Title: PBK, Lymphokine-activated killer T-cell-originated protein kinase in Homo sapiens (entries 1 to 242 of 726)

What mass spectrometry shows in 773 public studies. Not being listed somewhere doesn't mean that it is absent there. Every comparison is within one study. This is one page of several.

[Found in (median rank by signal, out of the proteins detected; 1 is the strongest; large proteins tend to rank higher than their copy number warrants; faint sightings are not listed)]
• PNT1A cells: #370 of 5300 (1 study)
• endometrium: #390 of 4000 (1 study)
• giant cell tumor of bone cells: #540 of 7000 (1 study)
• MEL202 R625G-DEG cells: #700 of 7900 (1 study)
• GSC456 glioblastoma stem cells: #650 of 7000 (1 study)
• MAST109 cells: #750 of 8700 (1 study)
• HaCaT cells (Homo sapiens with Human alphaherpesvirus 1): #670 of 5800 (1 study)
• HEK293 Flp-In cells: #840 of 8400 (1 study)
• SEM cells: #840 of 8100 (1 study)
• K029A cells: #760 of 6600 (1 study)
• mammary epithelial and breast cancer cell lines: #610 of 4300 (1 study)
• glioma stem cells: #790 of 7000 (3 studies, 300 to 840)
• NCI-H660 cells: #940 of 9500 (1 study)
• BLM cells: #860 of 7700 (1 study)
• 22Rv1 cells: #700 of 5100 (9 studies, middle half 470 to 770)
• HAP1 cells: #850 of 7000 (12 studies, middle half 680 to 1100)
• KM12SM cells: #830 of 6700 (1 study)
• cancer cell lines: #850 of 6900 (2 studies, 750 to 960)
• MDA-MB-231-LM2 cells: #770 of 5600 (1 study)
• HLE-B3 cells: #720 of 4600 (1 study)
• osteosarcoma cells: #910 of 7100 (1 study)
• NCI-H1975 cells: #970 of 7900 (1 study)
• U1 cells (Homo sapiens with Human immunodeficiency virus 1): #880 of 6400 (1 study)
• soleus muscle: #840 of 5800 (1 study)
• LPS141 cells: #900 of 6600 (1 study)
• RCC4 cells: #880 of 6300 (1 study)
• SK-MEL-239 cells: #760 of 4700 (1 study)
• SW1990 cells: #950 of 7000 (1 study)
• bone marrow mesenchymal stem cells: #980 of 7100 (1 study)
• 92-1 cells: #650 of 2900 (1 study)
• 1BR3-hTERT cells: #1000 of 7400 (1 study)
• prostate tumor orthograft (Homo sapiens with Mus musculus): #660 of 3000 (1 study)
• SK-N-BE(2) cells (Homo sapiens with Human alphaherpesvirus 3): #920 of 5600 (1 study)
• Flp-In 293 cells: #1100 of 7700 (1 study)
• SK-MEL-147 cells: #1100 of 8000 (1 study)
• QBI-293 cells: #1100 of 7000 (1 study)
• pancreatic stellate cells: #830 of 4200 (1 study)
• T-ALL cells: #1100 of 7500 (1 study)
• SNU-C5 cells (Homo sapiens with Escherichia coli): #1200 of 9100 (1 study)
• cultured breast cell line: #1100 of 6900 (1 study)
• Ramos cells: #970 of 5500 (4 studies, 660 to 1600)
• HaCaT cells: #1100 of 7100 (4 studies, 610 to 2900)
• BT-549 cells: #1000 of 5900 (4 studies, 680 to 1300)
• neuroblastoma cells: #820 of 3800 (1 study)
• Mast97 cells: #1200 of 8700 (1 study)
• RPTEC/TERT1 cells: #770 of 3300 (2 studies, 330 to 1200)
• SNU-C5 cells: #1200 of 8000 (1 study)
• OMM2.5 cells: #780 of 3400 (1 study)
• U2OS cells: #950 of 5000 (19 studies, middle half 500 to 1400)
• SU-DIPGXIII cells: #690 of 2600 (1 study)
• MIA PaCa-2 cells: #980 of 5200 (11 studies, middle half 890 to 1200)
• OPM-2 cells: #1200 of 8100 (1 study)
• A549 cells (Homo sapiens with Simian adenovirus Y25 with Severe acute respiratory syndrome coronavirus 2): #1100 of 6400 (1 study)
• MFM223 and MDA-MB-231 cells: #1200 of 6900 (1 study)
• SQ20B cells: #820 of 3200 (1 study)
• A431 cells: #1100 of 6200 (4 studies, 630 to 3000)
• SUM159PT cells: #1100 of 5600 (5 studies, 700 to 1500)
• A549-ACE2 cells (Homo sapiens with Severe acute respiratory syndrome-related coronavirus): #1100 of 5700 (1 study)
• K562 cells: #1200 of 6000 (22 studies, middle half 920 to 1400)
• colon cancer cells: #1200 of 6100 (1 study)
• NALM-6 cells: #1400 of 8100 (1 study)
• HEK293A cells: #1000 of 4400 (1 study)
• SKOV3-IP1 cells: #1200 of 6300 (1 study)
• LNCaP cells: #1200 of 6300 (4 studies, 760 to 2200)
• SK-MEL-2 cells: #1300 of 6600 (1 study)
• HFFF-TERT fibroblasts (Homo sapiens with Vaccinia virus): #1300 of 6900 (2 studies, 790 to 1800)
• pancreatic cancer cells: #1300 of 7000 (2 studies, 920 to 1700)
• MOLT-4 cells: #1200 of 5600 (2 studies, 950 to 1400)
• A549-ACE2 cells: #1200 of 5700 (3 studies, 1200 to 1800)
• HCT116 cells: #1200 of 5400 (32 studies, middle half 960 to 1800)
• MRC-5 cells: #960 of 3500 (1 study)
• lymphoma cell lines: #1600 of 9100 (1 study)
• HMEC-1 cells: #940 of 3300 (1 study)
• RKO cells: #1200 of 5200 (9 studies, middle half 1000 to 2100)
• OECM-1 cells: #1400 of 6700 (1 study)
• RS4;11 cells: #1300 of 5800 (1 study)
• WM239A cells: #1400 of 7200 (1 study)
• A549-ACE2 cells (Homo sapiens with Severe acute respiratory syndrome coronavirus 2): #1300 of 5700 (3 studies, 1200 to 1700)
• SK-N-BE(2)-C cells: #1200 of 4700 (1 study)
• A2780 cells: #1500 of 7300 (3 studies, 1200 to 1600)
• Ewing sarcoma cells: #1500 of 7300 (1 study)
• A375R cells: #1300 of 5600 (1 study)
• RD cells (Homo sapiens with Enterovirus A71): #880 of 2600 (1 study)
• AC16 cells: #1400 of 6500 (2 studies, 1000 to 1700)
• LM2 cells: #1500 of 7400 (1 study)
• HFFF-TERT fibroblasts: #1400 of 6900 (2 studies, 850 to 2000)
• Flp-In T-REx 293 cells: #1600 of 8300 (1 study)
• IMR-90 cells: #1500 of 7500 (1 study)
• 1321N1 cells: #1800 of 11000 (1 study)
• ES-2 cells: #1200 of 4800 (1 study)
• 293T cells (Homo sapiens with Severe acute respiratory syndrome coronavirus 2): #1500 of 7600 (1 study)
• LS174T cells: #1200 of 4700 (2 studies, 1100 to 1300)
• ALL-SIL cells: #1000 of 3300 (1 study)
• WM-266-4 cells: #870 of 2500 (1 study)
• KCNR cells: #1600 of 8700 (1 study)
• A549 cells: #1400 of 6400 (25 studies, middle half 1000 to 1700)
• JHOC-5 cells: #1500 of 6900 (2 studies, 880 to 2000)
• DU145 cells: #1400 of 6200 (2 studies, 1300 to 1500)
• B-ALL cells: #760 of 1800 (1 study)
• OCI cells: #950 of 2900 (1 study)
• LP-1 cells: #1600 of 8100 (1 study)
• Huh7 cells (Homo sapiens with SARS coronavirus): #1400 of 6500 (1 study)
• LNCaP AI cells: #1500 of 6700 (1 study)
• epithelial cells: #970 of 2900 (1 study)
• LN-229 cells: #970 of 2900 (1 study)
• 293T cells: #1600 of 7600 (1 study)
• A549-hACE2 cells (Homo sapiens with Severe acute respiratory syndrome coronavirus 2): #1500 of 6700 (1 study)
• MD55A3 cells: #1600 of 7700 (1 study)
• Jurkat cells: #1400 of 5600 (19 studies, middle half 1200 to 1700)
• NCI-H929 cells: #1700 of 8500 (1 study)
• U-87 MG cells: #1600 of 7900 (2 studies, 1500 to 1800)
• SK-N-BE(2) cells: #1500 of 6600 (2 studies, 1100 to 1900)
• C-33 A cells: #690 of 1400 (1 study)
• A673 cells: #1400 of 5900 (2 studies, 1200 to 1700)
• Panc-1 cells: #1500 of 6600 (5 studies, 1200 to 2400)
• mammary xenograft tumor (Homo sapiens with Mus musculus): #1700 of 8100 (1 study)
• 143B cells: #1300 of 4500 (1 study)
• BJ-5ta cells: #1500 of 6400 (1 study)
• HT-1080 cells: #1300 of 5000 (5 studies, 1200 to 1400)
• HPNE cells: #1300 of 4900 (1 study)
• LNCaP-abl cells: #820 of 1900 (1 study)
• Huh7 cells (Homo sapiens with MERS coronavirus): #1600 of 6900 (1 study)
• LX-2 cells: #1600 of 7300 (2 studies, 1600 to 1700)
• A375 cells: #1500 of 6100 (11 studies, middle half 1200 to 1900)
• SW480 cells: #1600 of 6700 (8 studies, middle half 1400 to 2200)
• Huh7 cells: #1600 of 7400 (9 studies, middle half 1500 to 1800)
• hTERT RPE-1 cells: #1600 of 7100 (3 studies, 1300 to 2400)
• KM12 cells: #1400 of 5500 (2 studies, 1200 to 1700)
• HPB-ALL cells: #1100 of 3200 (1 study)
• EGI-1 cells: #1500 of 5800 (1 study)
• KARPAS-45 cells: #1100 of 3400 (1 study)
• ACHN cells: #1200 of 3400 (1 study)
• DLD-1 cells: #1300 of 4200 (8 studies, middle half 1200 to 1400)
• neural stem cells: #1800 of 8400 (2 studies, 1100 to 2600)
• KM12C cells: #1600 of 6800 (1 study)
• Caki-2 cells: #1100 of 3300 (1 study)
• CaOV3 cells: #1400 of 5000 (1 study)
• luminal progenitor cells: #1500 of 5800 (1 study)
• iPSC-derived astrocytes (Homo sapiens with JC polyomavirus): #1700 of 7600 (1 study)
• HEK293 cells: #1600 of 6000 (44 studies, middle half 1300 to 2000)
• testis: #1500 of 5700 (1 study)
• SNU-423 cells: #1600 of 6600 (1 study)
• ovarian clear cell carcinoma cells: #1600 of 6100 (1 study)
• T-REx-293 cells: #1700 of 7100 (2 studies, 1600 to 1900)
• IGROV1 cells: #1500 of 5200 (1 study)
• fibroblasts (Homo sapiens with Murine respirovirus): #1800 of 7300 (1 study)
• U937 cells: #1500 of 5400 (6 studies, 1100 to 1800)
• glioblastoma cells: #1500 of 5400 (4 studies, 1100 to 3100)
• ERα-CALUX cells: #1400 of 4700 (1 study)
• MelJuSo cells: #1500 of 5000 (2 studies, 730 to 2200)
• OKF6/TERT1 cells: #1300 of 4100 (1 study)
• Ishikawa cells: #1500 of 5400 (2 studies, 940 to 2100)
• LS180 cells: #2200 of 11000 (1 study)
• NIH:OVCAR-3 cells: #1500 of 4900 (1 study)
• CCRF-CEM cells: #1300 of 3600 (1 study)
• A549-hACE2 cells: #1700 of 6700 (1 study)
• glioblastoma stem cells: #1200 of 3400 (1 study)
• KBM-7 cells: #1900 of 7500 (1 study)
• HPAC cells: #1700 of 6100 (1 study)
• 451Lu cells: #1300 of 4000 (1 study)
• astrocytes: #1100 of 2400 (1 study)
• MNT-1 cells: #1600 of 5800 (2 studies, 1300 to 1900)
• cultured cancer cells: #2000 of 8300 (1 study)
• U251 cells: #1600 of 5400 (3 studies, 1400 to 2300)
• MDA-MB-468 cells: #1700 of 6200 (4 studies, 1200 to 2200)
• EA.hy926 cells: #1900 of 7900 (2 studies, 340 to 3600)
• cholangiocytes: #1900 of 7500 (1 study)
• KM12L4a cells: #1700 of 5600 (1 study)
• BE(2)-C cells: #1600 of 5400 (2 studies, 1600 to 1700)
• SH-SY5Y cells: #1900 of 7500 (12 studies, middle half 1500 to 2300)
• OV81.2 cells: #1900 of 7200 (1 study)
• H1299 cells: #1900 of 7300 (3 studies, 980 to 2500)
• LM3 cells: #1700 of 5300 (1 study)
• P12-ICHIKAWA cells: #1300 of 3300 (1 study)
• osteoblasts: #1900 of 7100 (1 study)
• PC-3 cells: #1900 of 6600 (8 studies, middle half 810 to 2100)
• NB1 cells: #2100 of 8300 (2 studies, 1600 to 2600)
• UM-UC-3 cells: #1500 of 4100 (2 studies, 910 to 2000)
• BEAS-2B cells: #1600 of 5100 (2 studies, 1600 to 1700)
• iPSC-derived neuronal cells: #2000 of 7600 (1 study)
• neural progenitor cells: #2000 of 7300 (3 studies, 1600 to 2400)
• JSQ-3 cells: #1300 of 3300 (1 study)
• GP2d cells: #1800 of 6200 (1 study)
• A1847 cells: #1600 of 4400 (1 study)
• RD cells: #2100 of 7700 (2 studies, 2000 to 2100)
• H4 neuroglioma cells: #1400 of 3500 (1 study)
• hematopoietic stem cells: #1400 of 3500 (1 study)
• MDA-MB-231 cells: #1600 of 4900 (29 studies, middle half 1400 to 2100)
• A549 cells (Homo sapiens with Severe acute respiratory syndrome coronavirus 2): #1500 of 4100 (4 studies, 1200 to 1600)
• LS1034 cells: #2100 of 7900 (1 study)
• RPE1 cells: #1300 of 3000 (3 studies, 1200 to 1500)
• PEER cells: #1400 of 3400 (1 study)
• HUVEC-CS cells: #1800 of 5900 (1 study)
• EBC-1 cells: #2000 of 7100 (1 study)
• gastric cancer cell lines: #2100 of 7500 (1 study)
• MOLT-16 cells: #1400 of 3400 (1 study)
• HEK293T cells: #1800 of 5500 (41 studies, middle half 1200 to 2400)
• A549 cells (Homo sapiens with Influenza A virus): #2100 of 7100 (4 studies, 1100 to 2500)
• Calu-3 cells (Homo sapiens with Severe acute respiratory syndrome coronavirus 2): #2100 of 7400 (4 studies, 1900 to 2600)
• HCT-15 cells: #1900 of 5900 (2 studies, 800 to 3000)
• Hs 766T cells: #1200 of 2400 (2 studies, 1100 to 1300)
• A431/CCKBR cells: #1500 of 3500 (1 study)
• OVCAR-8 cells: #2000 of 6300 (2 studies, 1900 to 2000)
• Caco-2 cells: #1900 of 5700 (4 studies, 1600 to 2500)
• T47D cells: #1700 of 4800 (7 studies, 1400 to 2700)
• skin fibroblasts: #1800 of 5100 (4 studies, 1100 to 3900)
• tumor pericytes: #1900 of 5600 (1 study)
• AGS cells: #2000 of 6500 (2 studies, 1300 to 2700)
• NCI-H23 cells: #2000 of 6100 (2 studies, 760 to 3200)
• SeAx cells: #1500 of 3500 (1 study)
• A549 cells (Homo sapiens with Influenza B virus): #1800 of 5300 (1 study)
• SCaBER cells: #1900 of 5400 (1 study)
• THP-1 macrophages: #1900 of 5500 (3 studies, 1900 to 2700)
• telencephalic organoids: #2000 of 5900 (1 study)
• embryonic stem cells: #2400 of 9000 (3 studies, 2200 to 2500)
• HD-MB03 cells: #1700 of 4300 (2 studies, 1200 to 2200)
• SW620 cells: #2100 of 6700 (4 studies, 1600 to 2600)
• JJN-3 cells: #2400 of 8400 (1 study)
• SCC61 cells: #1500 of 3300 (1 study)
• HSB-2 cells: #1500 of 3300 (1 study)
• SW48 cells: #1500 of 3400 (1 study)
• Huh7 xenograft tumor (Homo sapiens with Mus musculus): #1700 of 4400 (1 study)
• THP-1 cells (Homo sapiens with Semliki Forest virus): #1900 of 4900 (1 study)
• SK-MEL-28 cells: #2700 of 11000 (1 study)
• A-498 cells: #1900 of 5300 (2 studies, 1200 to 2600)
• THP-1 cells: #2000 of 5900 (13 studies, middle half 1000 to 2600)
• SCC13 cells: #1800 of 4400 (1 study)
• LOUCY cells: #1600 of 3600 (1 study)
• MM.1S cells: #2000 of 5600 (8 studies, middle half 1700 to 2500)
• Caki-1 cells: #1400 of 2800 (2 studies)
• H441 cells: #2400 of 7700 (2 studies, 2300 to 2400)
• NCI-H2030 cells: #2000 of 5600 (2 studies, 1900 to 2100)
• HMC3 cells: #2400 of 8100 (2 studies, 1800 to 3000)
• imBMEP-A cells: #1600 of 3500 (1 study)
• COR-L24 cells: #2500 of 8500 (1 study)
• trophectoderm-like cells: #2500 of 8600 (1 study)
• BT-474 cells: #2100 of 5800 (4 studies, 1600 to 3100)
• NCH82 cells: #1400 of 2600 (1 study)
• MCF10A cells: #2300 of 7200 (5 studies, 1100 to 3300)
• naive pluripotent stem cells: #1800 of 4300 (1 study)
• MV4-11 cells: #2200 of 6300 (6 studies, 1400 to 2700)
• AsPC-1 cells: #2000 of 5300 (2 studies, 1800 to 2200)